rex Redox-sensing transcriptional repressor Rex in Streptococcus pneumoniae [Q04KJ6]

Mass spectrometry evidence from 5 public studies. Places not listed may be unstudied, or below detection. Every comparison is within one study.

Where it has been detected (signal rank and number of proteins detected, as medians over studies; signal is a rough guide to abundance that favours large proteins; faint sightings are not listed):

  cultured cells; rank 410 of 1100 (3 studies, 320 to 500)

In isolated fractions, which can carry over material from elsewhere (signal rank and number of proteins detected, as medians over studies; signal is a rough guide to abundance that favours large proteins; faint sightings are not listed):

  cultured cells, extracellular vesicles; rank 180 of 660 (1 study)

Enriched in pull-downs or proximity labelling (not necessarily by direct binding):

  GpsB-FLAG pull-down vs untagged wild-type mock pull-down [anti-FLAG pull-downs from formaldehyde-crosslinked Streptococcus pneumoniae D39 cells grown in BHI medium]: 2.6x (n=3)